**Mus musculus Potassium/sodium hyperpolarization-activated cyclic nucleotide-gated channel 1 (Hcn1)**

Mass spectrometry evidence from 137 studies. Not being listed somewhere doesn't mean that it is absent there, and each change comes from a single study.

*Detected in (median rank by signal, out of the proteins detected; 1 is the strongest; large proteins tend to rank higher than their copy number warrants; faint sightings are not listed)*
- cultured hippocampal neurons [#1100 of 4400 (1 study)]
- cone photoreceptors [#600 of 1100 (1 study)]
- retina [#1400 of 4400 (13 studies, middle half 1100 to 1700)]
- prefrontal cortex [#1700 of 5600 (4 studies, 1500 to 2400)]
- frontal cortex [#1700 of 5400 (2 studies, 1600 to 1800)]
- corpus callosum [#1700 of 5100 (2 studies, 1000 to 2400)]
- hippocampal CA pyramidal cell layer [#1500 of 3800 (1 study)]
- cortex [#1800 of 5400 (2 studies, 1500 to 2100)]
- hippocampus [#1800 of 4500 (36 studies, middle half 1300 to 2400)]
- mixed forebrain culture [#1600 of 3300 (1 study)]
- brain [#2100 of 5800 (30 studies, middle half 1600 to 2900)]
- hypothalamus [#2200 of 6700 (4 studies, 1600 to 3400)]
- thalamus [#2600 of 8800 (1 study)]
- dentate gyrus [#2000 of 4700 (1 study)]
- neural retina [#2300 of 6200 (2 studies, 1500 to 3200)]
- striatum [#2300 of 6100 (6 studies, 1200 to 2800)]
- cerebral cortex [#2300 of 5600 (12 studies, middle half 2000 to 3200)]
- ventral tegmental area [#1800 of 3200 (1 study)]
- hippocampal graft (Homo sapiens with Mus musculus) [#2800 of 7600 (1 study)]
- medial prefrontal cortex [#1600 of 2400 (1 study)]
- hippocampal neurons [#2900 of 8000 (1 study)]
- nucleus accumbens [#2600 of 5400 (1 study)]
- cerebellum [#3000 of 6300 (6 studies, 1800 to 3700)]
- spinal cord [#2900 of 5300 (2 studies, 1900 to 3800)]
- primary neurons [#4000 of 9200 (1 study)]
- liver [#4400 of 11000 (1 study)]
- dorsal root ganglion [#4100 of 7900 (3 studies, 2400 to 4800)]
- kidney [#4200 of 8200 (2 studies, 3900 to 4600)]
- forebrain [#5100 of 7600 (1 study)]

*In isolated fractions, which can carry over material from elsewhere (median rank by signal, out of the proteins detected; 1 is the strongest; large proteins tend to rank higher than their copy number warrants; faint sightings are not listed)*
- brain, membranes [#650 of 4300 (2 studies, 620 to 690)]
- cerebral cortex, synaptoneurosomes [#980 of 8600 (1 study)]
- hippocampus, FACS-sorted mossy fiber synaptosomes [#570 of 2400 (1 study)]
- brain, extracellular vesicles [#780 of 3700 (1 study)]
- retina photoreceptor segments, photoreceptor segments [#850 of 3000 (1 study)]
- hippocampus, synaptosomes [#1300 of 6400 (2 studies, 930 to 1700)]
- retina, membranes [#1100 of 4200 (1 study)]
- inferior colliculus, synaptosome-enriched P2 fraction [#1200 of 4700 (1 study)]
- cerebral cortex, synaptosomes [#1600 of 6400 (2 studies, 1100 to 2000)]
- striatum, synaptosomes [#2300 of 7800 (1 study)]

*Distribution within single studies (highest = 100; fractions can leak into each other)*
- brain 100, kidney 23, liver 11
- brain 100, liver 21, kidney 19
- brain 100
- dorsal spinal cord 100, dorsal root ganglion 44, sciatic nerve 28
- hippocampus 100, tectum 92, frontal cortex 90, cerebellum 79, down to olfactory bulb 50

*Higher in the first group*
- brain of C57BL/6J mice; 4 weeks vs 1 week of age: 5.7-fold (n=9)

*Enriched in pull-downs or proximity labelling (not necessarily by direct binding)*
- streptavidin pull-downs of biotinylated proteins from isolated cortical blood vessels of adult mice with astrocyte-specific AAV expression; astrocyte TurboID endfoot pull-down vs tdTomato control pull-down, both LPS-injected: quantified only in TurboID LPS (n=3)
- BioID streptavidin pull-downs from cultured mouse cortical neurons; TGOLN BioID pull-down vs luciferase BioID control: 2.3-fold (n=3)

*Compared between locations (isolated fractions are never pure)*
- Mus musculus synaptic membranes; cerebellum vs hippocampus, males: 1.9-fold lower (n=4)
- Mus musculus; dorsal spinal cord vs dorsal root ganglia: 2.3-fold higher (n=6)
- Mus musculus; kidney vs brain: 4.4-fold lower (n=2)
- Mus musculus; kidney vs brain: 5.3-fold lower (n=2)
- Mus musculus; liver vs brain: 9.4-fold lower (n=2)
- Mus musculus; liver vs brain: 4.9-fold lower (n=2)

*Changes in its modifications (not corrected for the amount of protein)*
- S9 phosphorylation (O88704): hippocampus of adult male C57BL/6N mice; pilocarpine-induced status epilepticus vs mock treatment, both 4 h after, diazepam given to both: 1.4-fold higher (n=4)